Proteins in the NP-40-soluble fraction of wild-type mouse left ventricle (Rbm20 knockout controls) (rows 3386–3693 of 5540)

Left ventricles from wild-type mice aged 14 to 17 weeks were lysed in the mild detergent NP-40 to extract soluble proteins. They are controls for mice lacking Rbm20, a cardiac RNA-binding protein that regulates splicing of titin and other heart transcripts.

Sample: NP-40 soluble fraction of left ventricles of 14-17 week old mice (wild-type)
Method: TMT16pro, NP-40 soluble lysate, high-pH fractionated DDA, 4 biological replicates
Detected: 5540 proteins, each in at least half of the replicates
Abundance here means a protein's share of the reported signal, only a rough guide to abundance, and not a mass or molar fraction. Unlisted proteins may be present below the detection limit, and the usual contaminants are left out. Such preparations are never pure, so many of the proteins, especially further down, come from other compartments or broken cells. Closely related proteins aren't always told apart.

| rank | gene | abundance (ppm) | usual location |
| --- | --- | --- | --- |
| 3386 | Septin6 | 21 | cytoplasm and cytoskeleton |
| 3387 | Ctr9 | 21 | nucleus |
| 3388 | Apoa2 | 21 | secreted |
| 3389 | Smap1 | 21 | cell membrane |
| 3390 | Rpl22l1 | 21 |  |
| 3391 | Cpsf1 | 20 | nucleus and nucleoplasm |
| 3392 | Mif | 20 | secreted and cytoplasm |
| 3393 | Tdg | 20 | nucleus |
| 3394 | Myh13 | 20 |  |
| 3395 | Tarbp2 | 20 | cytoplasm and perinuclear region |
| 3396 | Pbx1 | 20 | nucleus |
| 3397 | Ighv1-62-3 | 20 |  |
| 3398 | Colgalt1 | 20 | endoplasmic reticulum |
| 3399 | Mtmr1 | 20 | cell membrane and cytoplasm |
| 3400 | Inpp5j | 20 | cytoplasm |
| 3401 | Smyd5 | 20 | cytoplasm |
| 3402 | Stag1 | 20 | nucleus and chromosome |
| 3403 | Hexim1 | 20 | nucleus and cytoplasm |
| 3404 | Exoc3 | 20 | cytoplasm and perinuclear region |
| 3405 | Pak1ip1 | 20 | nucleus and nucleolus |
| 3406 | Tes | 20 | cytoplasm and cell junction |
| 3407 | Senp7 | 20 | cytoplasm |
| 3408 | Cpsf3 | 20 | nucleus |
| 3409 | Pdpk1 | 20 | cytoplasm and nucleus |
| 3410 | Mthfd1l | 20 | mitochondrion |
| 3411 | Nat10 | 20 | nucleus and nucleolus |
| 3412 | Ppp1r13b | 20 | cytoplasm and nucleus |
| 3413 | Tex2 | 20 | endoplasmic reticulum and nucleus |
| 3414 | H2-L | 20 | membrane |
| 3415 | Cog5 | 20 | cytoplasm and cytosol |
| 3416 | Ints3 | 20 | nucleus and cytoplasm |
| 3417 | Hspb8 | 20 | cytoplasm and nucleus |
| 3418 | Aldh18a1 | 20 | mitochondrion |
| 3419 | Camk2a | 20 | cytoplasm and synapse |
| 3420 | Nt5e | 20 | cell membrane |
| 3421 | Dhrs13 | 20 | secreted |
| 3422 | Ctsh | 20 | lysosome |
| 3423 | Dhrs3 | 20 | membrane |
| 3424 | Ppfibp2 | 20 |  |
| 3425 | Anapc4 | 20 | nucleus |
| 3426 | Zfyve19 | 20 | cytoplasm and cytoskeleton |
| 3427 | Rnase4 | 20 | secreted |
| 3428 | Eif4h | 20 | cytoplasm and perinuclear region |
| 3429 | Elmo2 | 20 | cytoplasm and cytosol |
| 3430 | Gab1 | 20 |  |
| 3431 | Armc6 | 20 |  |
| 3432 | Tecr | 20 | endoplasmic reticulum |
| 3433 | Ighv1-47 | 20 |  |
| 3434 | Ppm1e | 20 | nucleus and cytoplasm |
| 3435 | Ppp1cc | 20 | cytoplasm and nucleus |
| 3436 | Sec14l2 | 20 | cytoplasm and nucleus |
| 3437 | Ik | 20 | nucleus and nucleoplasm |
| 3438 | Plekho2 | 20 |  |
| 3439 | Arb2a | 20 | nucleus and cytoplasm |
| 3440 | Wdr44 | 20 | cytoplasm and cytosol |
| 3441 | Aamdc | 20 | cytoplasm |
| 3442 | Npr3 | 20 | cell membrane |
| 3443 | Tubgcp2 | 20 | cytoplasm and cytoskeleton |
| 3444 | Gnl3l | 20 | nucleus and nucleolus |
| 3445 | Slc25a46 | 20 | mitochondrion |
| 3446 | Aplp2 | 20 | cell membrane and nucleus |
| 3447 | Arhgap31 | 20 | cell projection and lamellipodium |
| 3448 | Ppp1r9b | 20 | cytoplasm and cytoskeleton |
| 3449 | Ube4b | 20 | cytoplasm and nucleus |
| 3450 | Cnot11 | 20 | cytoplasm and nucleus |
| 3451 | Naga | 20 | lysosome |
| 3452 | Tm9sf2 | 20 | endosome membrane and Golgi |
| 3453 | Tmco1 | 20 | endoplasmic reticulum and Golgi |
| 3454 | Col4a2 | 19 | secreted and extracellular space |
| 3455 | Ptrh2 | 19 | mitochondrion |
| 3456 | Lsm14b | 19 | cytoplasm and cytoplasmic ribonucleoprotein granule |
| 3457 | Tmem177 | 19 | mitochondrion |
| 3458 | Ap4m1 | 19 | Golgi and early endosome |
| 3459 | Enoph1 | 19 | cytoplasm and nucleus |
| 3460 | Ranbp10 | 19 | cytoplasm and nucleus |
| 3461 | Chlsn | 19 | secreted |
| 3462 | Mrpl10 | 19 | mitochondrion |
| 3463 | Arhgap26 | 19 | cell junction and focal adhesion |
| 3464 | Rab22a | 19 | endosome membrane and cell membrane |
| 3465 | Hax1 | 19 | mitochondrion and endoplasmic reticulum |
| 3466 | Zw10 | 19 | cytoplasm and endoplasmic reticulum |
| 3467 | Impact | 19 | cytoplasm |
| 3468 | Antxr2 | 19 | membrane |
| 3469 | Elp2 | 19 | cytoplasm and nucleus |
| 3470 | Ube2d2 | 19 |  |
| 3471 | Hspa1l | 19 |  |
| 3472 | P3h3 | 19 | endoplasmic reticulum |
| 3473 | Pgls | 19 | cytoplasm |
| 3474 | Fkbp10 | 19 | endoplasmic reticulum |
| 3475 | Tmcc1 | 19 | endoplasmic reticulum |
| 3476 | Myh2 | 19 | cytoplasm and myofibril |
| 3477 | Naalad2 | 19 | cell membrane |
| 3478 | Dgkd | 19 | cell membrane and membrane |
| 3479 | Gpc4 | 19 | cell membrane and secreted |
| 3480 | Cltb | 19 | cytoplasmic vesicle membrane and membrane |
| 3481 | Psmb8 | 19 | cytoplasm and nucleus |
| 3482 | Poldip3 | 19 | nucleus and cytoplasm |
| 3483 | Gtpbp2 | 19 |  |
| 3484 | Focad | 19 | cell junction and focal adhesion |
| 3485 | Dgka | 19 | cytoplasm and cytosol |
| 3486 | Pusl1 | 19 |  |
| 3487 | Dennd4b | 19 | Golgi |
| 3488 | Dock4 | 19 | cell membrane and cytoplasm |
| 3489 | Mlst8 | 19 | lysosome and cytoplasm |
| 3490 | Gtpbp4 | 19 | nucleus and nucleolus |
| 3491 | Dhx32 | 19 | nucleus and mitochondrion |
| 3492 | Htt | 19 | cytoplasm and nucleus |
| 3493 | Scaf8 | 19 | nucleus |
| 3494 | Chl1 | 19 | cell membrane and secreted |
| 3495 | Cyp27a1 | 19 | mitochondrion |
| 3496 | Mindy1 | 19 |  |
| 3497 | Cbl | 19 | cytoplasm and cell membrane |
| 3498 | Atp11a | 19 | cell membrane and early endosome |
| 3499 | Nop2 | 19 | nucleus and nucleolus |
| 3500 | Clec16a | 19 | endosome membrane and lysosome |
| 3501 | Kcnn2 | 19 | membrane and cytoplasm |
| 3502 | Ddx18 | 19 | nucleus and nucleolus |
| 3503 | Zmym4 | 19 |  |
| 3504 | Ddx23 | 19 |  |
| 3505 | Snrpd1 | 19 | cytoplasm and cytosol |
| 3506 | Mb21d2 | 19 |  |
| 3507 | Anp32b | 19 | nucleus |
| 3508 | Maea | 19 | cytoplasm and nucleus |
| 3509 | Lrrfip1 | 19 | nucleus and cytoplasm |
| 3510 | Aqr | 18 | nucleus and nucleoplasm |
| 3511 | Cyfip2 | 18 | cytoplasm and nucleus |
| 3512 | Hspb6 | 18 | cytoplasm and nucleus |
| 3513 | Pitpnm1 | 18 | cytoplasm and Golgi |
| 3514 | Nudt13 | 18 | mitochondrion |
| 3515 | Pdcd5 | 18 |  |
| 3516 | Lyn | 18 | cell membrane and nucleus |
| 3517 | Ntmt1 | 18 | nucleus |
| 3518 | Iws1 | 18 | nucleus |
| 3519 | Upf3b | 18 |  |
| 3520 | Pla2g7 | 18 | secreted and extracellular space |
| 3521 | Tcp11l2 | 18 | cytoplasm and cytoskeleton |
| 3522 | Nmnat1 | 18 | nucleus and cytoplasm |
| 3523 | Pogz | 18 | nucleus and chromosome |
| 3524 | Mapre3 | 18 | cytoplasm and cytoskeleton |
| 3525 | Tnpo2 | 18 | cytoplasm and nucleus |
| 3526 | Zmat2 | 18 | nucleus |
| 3527 | Lgals9 | 18 | cytoplasm and nucleus |
| 3528 | Wipi2 | 18 | preautophagosomal structure membrane |
| 3529 | Mtfr1l | 18 | mitochondrion |
| 3530 | Nup50 | 18 | nucleus and nuclear pore complex |
| 3531 | Smcr8 | 18 | cytoplasm and nucleus |
| 3532 | Fen1 | 18 | nucleus and nucleolus |
| 3533 | Ints6 | 18 | nucleus and chromosome |
| 3534 | Atpaf2 | 18 | mitochondrion |
| 3535 | Wdtc1 | 18 |  |
| 3536 | Srsf5 | 18 | nucleus |
| 3537 | Tbk1 | 18 | cytoplasm |
| 3538 | Stn1 | 18 | nucleus and chromosome |
| 3539 | Inpp1 | 18 |  |
| 3540 | Abcc8 | 18 |  |
| 3541 | Tomm40l | 18 | mitochondrion |
| 3542 | Dennd5a | 18 | Golgi |
| 3543 | Dph5 | 18 |  |
| 3544 | Stx4 | 18 | cell membrane and cell projection |
| 3545 | Abi1 | 18 | cytoplasm and nucleus |
| 3546 | Rictor | 18 | cell membrane and endoplasmic reticulum |
| 3547 | Gnb3 | 18 |  |
| 3548 | Tbl1xr1 | 18 | nucleus |
| 3549 | Rmc1 | 18 | lysosome and late endosome membrane |
| 3550 | Lrsam1 | 18 | cytoplasm |
| 3551 | Azgp1 | 18 | secreted |
| 3552 | Ighv6-3 | 18 |  |
| 3553 | Xpnpep3 | 18 | mitochondrion and cytoplasm |
| 3554 | Vat1l | 18 |  |
| 3555 | Pias2 | 18 | nucleus and pml body |
| 3556 | Vamp7 | 18 | cytoplasmic vesicle and secretory vesicle membrane |
| 3557 | Sri | 18 | cytoplasm and sarcoplasmic reticulum membrane |
| 3558 | Gipc1 | 18 | cytoplasm and membrane |
| 3559 | Ccdc9b | 18 |  |
| 3560 | Pde4d | 18 | cytoplasm and membrane |
| 3561 | Nckipsd | 18 | nucleus |
| 3562 | Wbp11 | 18 | nucleus and cytoplasm |
| 3563 | Egflam | 18 | secreted and extracellular space |
| 3564 | C7 | 18 | secreted and target cell membrane |
| 3565 | Nt5c3b | 18 | cytoplasm |
| 3566 | Mrpl18 | 18 | mitochondrion |
| 3567 | Actn3 | 18 |  |
| 3568 | Ndufb8 | 18 | mitochondrion |
| 3569 | Bysl | 18 | cytoplasm and nucleus |
| 3570 | Fam98c | 18 |  |
| 3571 | Galnt2 | 18 | Golgi and secreted |
| 3572 | Rfesd | 18 |  |
| 3573 | Tm9sf4 | 18 | membrane and Golgi |
| 3574 | Scyl1 | 18 | cytoplasm and cytoskeleton |
| 3575 | Pgghg | 18 |  |
| 3576 | Ube2k | 18 | cytoplasm |
| 3577 | Prrc2b | 18 |  |
| 3578 | Cwf19l1 | 18 |  |
| 3579 | Mbl2 | 18 | secreted |
| 3580 | Phyhd1 | 18 |  |
| 3581 | Babam2 | 18 | cytoplasm and nucleus |
| 3582 | Gpx1 | 18 | cytoplasm and mitochondrion |
| 3583 | Ptpn3 | 18 | cell membrane and cytoplasm |
| 3584 | Casp7 | 18 | cytoplasm and cytosol |
| 3585 | Tnrc6b | 18 | cytoplasm and p-body |
| 3586 | Uvrag | 18 | late endosome and lysosome |
| 3587 | Pex19 | 18 | cytoplasm and peroxisome |
| 3588 | Gucy1a2 | 18 |  |
| 3589 | Ncstn | 18 | membrane and cytoplasmic vesicle membrane |
| 3590 | Mprip | 17 | cytoplasm and cytoskeleton |
| 3591 | Gimap8 | 17 | endoplasmic reticulum and Golgi |
| 3592 | Trim63 | 17 | cytoplasm and nucleus |
| 3593 | Wnk2 | 17 | cytoplasm and cell membrane |
| 3594 | Gulp1 | 17 | cytoplasm |
| 3595 | Prpf39 | 17 | nucleus |
| 3596 | Upp1 | 17 |  |
| 3597 | Rfx1 | 17 | nucleus |
| 3598 | Trappc1 | 17 | Golgi and endoplasmic reticulum |
| 3599 | Arhgap27 | 17 | cytoplasm and membrane |
| 3600 | Cobl | 17 | cell membrane and cytoplasm |
| 3601 | Plscr1 | 17 | cell membrane and nucleus |
| 3602 | Txndc5 | 17 | endoplasmic reticulum |
| 3603 | Itch | 17 | cell membrane and cytoplasm |
| 3604 | Ttc39b | 17 |  |
| 3605 | Dph1 | 17 | nucleus and cytoplasm |
| 3606 | Reps1 | 17 | membrane and clathrin-coated pit |
| 3607 | Cryzl1 | 17 | early endosome |
| 3608 | Cyld | 17 | cytoplasm and perinuclear region |
| 3609 | Ntan1 | 17 | cytoplasm |
| 3610 | Nup133 | 17 | nucleus and nuclear pore complex |
| 3611 | Nr2c2 | 17 | nucleus |
| 3612 | Spats2l | 17 | cytoplasm and nucleus |
| 3613 | Vti1b | 17 | early endosome membrane and late endosome membrane |
| 3614 | Usp39 | 17 | nucleus |
| 3615 | Ndufb3 | 17 | mitochondrion |
| 3616 | Cr1l | 17 | membrane |
| 3617 | Nup107 | 17 | nucleus and nuclear pore complex |
| 3618 | Gmfb | 17 |  |
| 3619 | Src | 17 | cell membrane and mitochondrion |
| 3620 | Vta1 | 17 | cytoplasm and endosome membrane |
| 3621 | Rrm2b | 17 | cytoplasm and nucleus |
| 3622 | Hmgcs2 | 17 | mitochondrion |
| 3623 | Decr2 | 17 | peroxisome |
| 3624 | Fcn1 | 17 | secreted and cell membrane |
| 3625 | Pik3ca | 17 |  |
| 3626 | Epn2 | 17 | cytoplasm |
| 3627 | Pabpc1l | 17 | cytoplasm |
| 3628 | Nr2f6 | 17 | nucleus |
| 3629 | Trmt11 | 17 | cytoplasm |
| 3630 | Grsf1 | 17 | mitochondrion |
| 3631 | Gpkow | 17 | nucleus |
| 3632 | Twnk | 17 | mitochondrion |
| 3633 | Cox7a2 | 17 | mitochondrion |
| 3634 | Mcc | 17 |  |
| 3635 | Rbx1 | 17 | cytoplasm and nucleus |
| 3636 | Ehd3 | 17 | recycling endosome membrane and cell membrane |
| 3637 | Fgl2 | 17 | secreted |
| 3638 | Kptn | 17 | lysosome and cell projection |
| 3639 | Pelp1 | 17 | nucleus and nucleolus |
| 3640 | Rsu1 | 17 |  |
| 3641 | Lhpp | 17 | cytoplasm and nucleus |
| 3642 | Cdc40 | 17 | nucleus |
| 3643 | Xrcc5 | 17 | nucleus and nucleolus |
| 3644 | Gnai3 | 17 | cytoplasm and cell membrane |
| 3645 | Man2b1 | 17 | lysosome |
| 3646 | Xpo4 | 17 | cytoplasm and nucleus |
| 3647 | Pcnt | 17 | cytoplasm and cytoskeleton |
| 3648 | Nfx1 | 17 | nucleus |
| 3649 | Irak1 | 17 | cytoplasm and nucleus |
| 3650 | L1cam | 17 | cell membrane and cell projection |
| 3651 | Gak | 17 | cytoplasm and perinuclear region |
| 3652 | Gnpda2 | 17 | cytoplasm |
| 3653 | Mcts1 | 17 | cytoplasm |
| 3654 | Dgkz | 17 | nucleus and cytoplasm |
| 3655 | Tmem106b | 17 | late endosome membrane and lysosome |
| 3656 | Atp2a3 | 17 | endoplasmic reticulum and sarcoplasmic reticulum membrane |
| 3657 | Magt1 | 17 | cell membrane and endoplasmic reticulum |
| 3658 | Ube3c | 17 |  |
| 3659 | Rplp2 | 17 |  |
| 3660 | Fam91a1 | 17 | Golgi and cytoplasmic vesicle |
| 3661 | Lmf2 | 17 | endoplasmic reticulum |
| 3662 | Tollip | 17 | cytoplasm and endosome |
| 3663 | Stard7 | 17 | mitochondrion |
| 3664 | Usp8 | 17 | cytoplasm and nucleus |
| 3665 | Arvcf | 17 | cell junction and adherens junction |
| 3666 | Ythdf1 | 17 | cytoplasm and p-body |
| 3667 | Krr1 | 17 | nucleus and nucleolus |
| 3668 | Sp3 | 17 | nucleus and pml body |
| 3669 | Reep1 | 17 | membrane and mitochondrion |
| 3670 | Fam162a | 16 | mitochondrion |
| 3671 | Vwa1 | 16 | secreted and extracellular space |
| 3672 | Sfrp1 | 16 | secreted |
| 3673 | Btbd1 | 16 | cytoplasm |
| 3674 | Zc3hc1 | 16 | nucleus |
| 3675 | Actbl2 | 16 | cytoplasm and cytoskeleton |
| 3676 | Paqr9 | 16 | cell membrane |
| 3677 | Arhgap29 | 16 |  |
| 3678 | Phospho2 | 16 |  |
| 3679 | Rchy1 | 16 | nucleus and cytoplasm |
| 3680 | Nxt2 | 16 | nucleus and cytoplasm |
| 3681 | Proz | 16 | secreted |
| 3682 | Commd2 | 16 | cytoplasm |
| 3683 | Ppp1r10 | 16 | nucleus and chromosome |
| 3684 | Ilvbl | 16 | endoplasmic reticulum |
| 3685 | Wdr77 | 16 | nucleus and cytoplasm |
| 3686 | Inmt | 16 | cytoplasm |
| 3687 | Acp1 | 16 | cytoplasm |
| 3688 | Endod1 | 16 | secreted |
| 3689 | Arpc5l | 16 | cytoplasm and cytoskeleton |
| 3690 | Clic5 | 16 | Golgi and cytoplasm |
| 3691 | Las1l | 16 | nucleus and nucleolus |
| 3692 | Taf15 | 16 |  |
| 3693 | Cyth3 | 16 | cytoplasm and cytosol |